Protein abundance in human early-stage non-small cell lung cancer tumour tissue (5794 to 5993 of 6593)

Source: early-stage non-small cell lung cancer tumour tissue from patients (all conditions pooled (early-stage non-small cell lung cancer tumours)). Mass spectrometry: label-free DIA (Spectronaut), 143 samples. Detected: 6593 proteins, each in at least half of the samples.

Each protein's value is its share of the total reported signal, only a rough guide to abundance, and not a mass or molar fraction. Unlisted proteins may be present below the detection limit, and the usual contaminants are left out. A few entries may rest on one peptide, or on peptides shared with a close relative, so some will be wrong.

CGGBP1; 3.3 ppm, detected in 141 of 143
ERH; 3.3 ppm, detected in 142 of 143
RBM24/RBM38; 3.3 ppm, detected in 141 of 143
USP16; 3.3 ppm, detected in 142 of 143
NUDT14; 3.3 ppm, detected in 138 of 143
TOR1AIP2; 3.3 ppm, detected in 135 of 143
DMD; 3.3 ppm, detected in 142 of 143
RIPOR1; 3.3 ppm, detected in 140 of 143
RNASE1; 3.3 ppm, detected in 140 of 143
PRORP; 3.3 ppm, detected in 142 of 143
VRK3; 3.3 ppm
ZBED1; 3.3 ppm, detected in 137 of 143
GPKOW; 3.3 ppm, detected in 137 of 143
DNAJB9; 3.3 ppm
MAPT; 3.3 ppm, detected in 137 of 143
SLC30A5; 3.3 ppm, detected in 141 of 143
OLFML2B; 3.2 ppm, detected in 132 of 143
ODF2; 3.2 ppm, detected in 140 of 143
NDUFA13; 3.2 ppm, detected in 122 of 143
ACAN; 3.2 ppm, detected in 132 of 143
MBD3; 3.2 ppm, detected in 132 of 143
TRIM4; 3.2 ppm, detected in 141 of 143
PLA2G2A; 3.2 ppm, detected in 135 of 143
THBS4; 3.2 ppm, detected in 135 of 143
SMOC1; 3.2 ppm, detected in 142 of 143
OTULINL; 3.2 ppm, detected in 141 of 143
CA9; 3.2 ppm, detected in 138 of 143
MAU2; 3.2 ppm, detected in 140 of 143
ATXN7L3B; 3.2 ppm, detected in 137 of 143
WDR4; 3.2 ppm, detected in 138 of 143
H2AC21; 3.2 ppm, detected in 124 of 143
ABL2; 3.2 ppm, detected in 130 of 143
F5; 3.2 ppm, detected in 135 of 143
STAT5A; 3.2 ppm, detected in 141 of 143
TRPV2; 3.2 ppm
TTC27; 3.2 ppm, detected in 142 of 143
RELCH; 3.2 ppm, detected in 137 of 143
SGK3; 3.2 ppm
EPHB2; 3.2 ppm, detected in 139 of 143
MEF2D; 3.2 ppm
UCK2; 3.2 ppm, detected in 141 of 143
SCLY; 3.2 ppm, detected in 139 of 143
CD163L1; 3.1 ppm, detected in 142 of 143
MUC4; 3.1 ppm, detected in 140 of 143
PHC3; 3.1 ppm, detected in 139 of 143
POLE; 3.1 ppm
UTP20; 3.1 ppm, detected in 137 of 143
PIK3AP1; 3.1 ppm, detected in 129 of 143
PIGG; 3.1 ppm, detected in 141 of 143
TRAPPC11; 3.1 ppm, detected in 142 of 143
MPP7; 3.1 ppm, detected in 138 of 143
RREB1; 3.1 ppm, detected in 126 of 143
CYP4F3; 3.1 ppm, detected in 141 of 143
DCAF13; 3.1 ppm, detected in 142 of 143
ANKHD1; 3.1 ppm
NAB1; 3.1 ppm, detected in 141 of 143
RIPK2; 3.1 ppm
LAMA1; 3.1 ppm
AAMP; 3.1 ppm, detected in 142 of 143
AKTIP; 3.1 ppm, detected in 140 of 143
SLC44A4; 3.1 ppm, detected in 137 of 143
ARMC9; 3.1 ppm, detected in 141 of 143
BAZ1A; 3.1 ppm, detected in 138 of 143
PRKCZ; 3.1 ppm, detected in 138 of 143
CAMK1; 3.1 ppm, detected in 130 of 143
TOMM22; 3.1 ppm
UBE2S; 3.1 ppm, detected in 141 of 143
SLC4A4; 3.1 ppm, detected in 137 of 143
POGLUT1; 3.1 ppm, detected in 140 of 143
NRP2; 3.1 ppm, detected in 135 of 143
MRPS31; 3.1 ppm, detected in 136 of 143
UBR1; 3.1 ppm, detected in 138 of 143
SFSWAP; 3.1 ppm, detected in 140 of 143
GPATCH11; 3.1 ppm, detected in 142 of 143
CLDN2; 3 ppm, detected in 129 of 143
SMYD3; 3 ppm, detected in 140 of 143
PAM; 3 ppm, detected in 142 of 143
SERPINA5; 3 ppm, detected in 139 of 143
IGHE; 3 ppm, detected in 141 of 143
SLC35A4; 3 ppm, detected in 138 of 143
PNO1; 3 ppm, detected in 139 of 143
ARFGEF3; 3 ppm, detected in 140 of 143
PITPNC1; 3 ppm, detected in 142 of 143
CFHR5; 3 ppm, detected in 140 of 143
IRAK1; 3 ppm, detected in 132 of 143
ZNF280C; 3 ppm, detected in 131 of 143
KCNH3; 3 ppm, detected in 142 of 143
GEMIN4; 3 ppm, detected in 142 of 143
SP110; 3 ppm, detected in 135 of 143
EIF1AD; 3 ppm
ARHGAP15; 3 ppm, detected in 140 of 143
TPD52; 3 ppm, detected in 130 of 143
ELOVL1; 3 ppm
FHIT; 3 ppm, detected in 132 of 143
TRRAP; 3 ppm, detected in 141 of 143
BEND3; 3 ppm, detected in 128 of 143
IGKV2-40/IGKV2D-40; 3 ppm, detected in 118 of 143
FMO3; 2.9 ppm, detected in 141 of 143
MEN1; 2.9 ppm
DNAJC1; 2.9 ppm, detected in 142 of 143
RTN3; 2.9 ppm, detected in 136 of 143
ATP6AP2; 2.9 ppm, detected in 139 of 143
MXRA8; 2.9 ppm, detected in 140 of 143
AHCTF1; 2.9 ppm, detected in 140 of 143
DNAAF10; 2.9 ppm, detected in 140 of 143
LRRK2; 2.9 ppm, detected in 140 of 143
LDLR; 2.9 ppm
SAMD9L; 2.9 ppm, detected in 141 of 143
LEPROTL1; 2.9 ppm, detected in 132 of 143
FAM81B; 2.9 ppm, detected in 130 of 143
CHGA; 2.9 ppm, detected in 136 of 143
NPNT; 2.9 ppm, detected in 140 of 143
POP7; 2.9 ppm, detected in 138 of 143
CDK6; 2.9 ppm, detected in 132 of 143
THEMIS; 2.9 ppm, detected in 141 of 143
SNAP25; 2.9 ppm, detected in 140 of 143
CKMT2; 2.9 ppm, detected in 142 of 143
URB1; 2.9 ppm, detected in 141 of 143
SLC1A3; 2.8 ppm, detected in 141 of 143
MTX3; 2.8 ppm, detected in 142 of 143
BPIFA1; 2.8 ppm, detected in 139 of 143
GALT; 2.8 ppm, detected in 137 of 143
H3C15; 2.8 ppm, detected in 139 of 143
WDR75; 2.8 ppm, detected in 135 of 143
WASHC2A; 2.8 ppm, detected in 134 of 143
POLRMT; 2.8 ppm, detected in 139 of 143
NDUFAF7; 2.8 ppm
FSTL1; 2.8 ppm, detected in 137 of 143
ABLIM1; 2.8 ppm, detected in 141 of 143
NR3C1; 2.8 ppm
ACP5; 2.8 ppm, detected in 137 of 143
ZBTB7B; 2.8 ppm, detected in 138 of 143
PLEKHA2; 2.8 ppm, detected in 140 of 143
CCNYL1; 2.8 ppm, detected in 138 of 143
DHRS2; 2.8 ppm, detected in 131 of 143
POP1; 2.8 ppm, detected in 142 of 143
SYT7; 2.8 ppm
WDR43; 2.8 ppm, detected in 140 of 143
EPS8L3; 2.8 ppm, detected in 140 of 143
PIP4P1; 2.8 ppm, detected in 137 of 143
NPM3; 2.8 ppm, detected in 132 of 143
MSR1; 2.8 ppm, detected in 133 of 143
CXCL16; 2.8 ppm, detected in 133 of 143
CTR9; 2.8 ppm
NHSL1; 2.8 ppm
ZNF512B; 2.8 ppm, detected in 138 of 143
RNF31; 2.8 ppm, detected in 140 of 143
SFRP4; 2.7 ppm, detected in 120 of 143
NOS3; 2.7 ppm, detected in 138 of 143
TMF1; 2.7 ppm, detected in 140 of 143
AVIL; 2.7 ppm, detected in 118 of 143
FABP1; 2.7 ppm, detected in 137 of 143
MGAT5; 2.7 ppm, detected in 141 of 143
ERAL1; 2.7 ppm, detected in 140 of 143
CAND2; 2.7 ppm, detected in 135 of 143
MINPP1; 2.7 ppm
CDCA5; 2.7 ppm
FXN; 2.7 ppm, detected in 127 of 143
IDO1; 2.7 ppm, detected in 139 of 143
ST3GAL1; 2.7 ppm, detected in 139 of 143
ATL1; 2.7 ppm, detected in 138 of 143
ENGASE; 2.7 ppm, detected in 141 of 143
MRPL55; 2.7 ppm
PLXNC1; 2.7 ppm, detected in 136 of 143
ARG2; 2.7 ppm, detected in 130 of 143
RANBP6; 2.7 ppm, detected in 142 of 143
COX7A2L; 2.7 ppm, detected in 137 of 143
RTN4RL2; 2.7 ppm, detected in 141 of 143
ETNK1; 2.7 ppm, detected in 141 of 143
GALNT6; 2.7 ppm, detected in 141 of 143
MYADM; 2.7 ppm, detected in 141 of 143
APOBEC3C; 2.7 ppm, detected in 137 of 143
UTP6; 2.7 ppm
DPH5; 2.6 ppm, detected in 137 of 143
IMPACT; 2.6 ppm, detected in 142 of 143
RAB3B; 2.6 ppm, detected in 142 of 143
NRIP3; 2.6 ppm, detected in 133 of 143
DDHD2; 2.6 ppm, detected in 142 of 143
GPX7; 2.6 ppm, detected in 141 of 143
ANKRD27; 2.6 ppm, detected in 142 of 143
TOM1L2; 2.6 ppm, detected in 138 of 143
SRSF2; 2.6 ppm, detected in 141 of 143
TBC1D8B; 2.6 ppm, detected in 137 of 143
YRDC; 2.6 ppm, detected in 138 of 143
XXYLT1; 2.6 ppm, detected in 137 of 143
SIRT3; 2.6 ppm, detected in 122 of 143
TEP1; 2.6 ppm, detected in 140 of 143
CROCC2; 2.6 ppm, detected in 142 of 143
SRPX; 2.6 ppm, detected in 138 of 143
FAM20B; 2.6 ppm, detected in 138 of 143
RHCE/RHD; 2.6 ppm, detected in 118 of 143
RSF1; 2.6 ppm, detected in 140 of 143
MTARC1; 2.6 ppm
AURKA; 2.6 ppm, detected in 142 of 143
REG4; 2.6 ppm, detected in 142 of 143
TMEM62; 2.6 ppm, detected in 133 of 143
CUSTOS; 2.6 ppm, detected in 137 of 143
ARHGAP8; 2.6 ppm, detected in 138 of 143
CALCA; 2.6 ppm, detected in 140 of 143
FAM8A1; 2.6 ppm, detected in 136 of 143